== rok1 – ATP-dependent RNA helicase rok1 in Schizosaccharomyces pombe ==

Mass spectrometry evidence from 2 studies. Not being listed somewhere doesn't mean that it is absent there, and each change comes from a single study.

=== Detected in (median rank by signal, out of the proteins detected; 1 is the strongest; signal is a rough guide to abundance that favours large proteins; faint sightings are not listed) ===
• cultured cells  #1900 of 3600 (1 study)

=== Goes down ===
• phosphate-free medium for 4 h vs before starvation [Schizosaccharomyces pombe whole-cell lysates]: 1.3-fold
• phosphate-free medium for 8 h vs before starvation [Schizosaccharomyces pombe whole-cell lysates]: 1.4-fold
• phosphate-free medium for 12 h vs before starvation [Schizosaccharomyces pombe whole-cell lysates]: 1.5-fold
• phosphate-free medium for 24 h vs before starvation [Schizosaccharomyces pombe whole-cell lysates]: 1.6-fold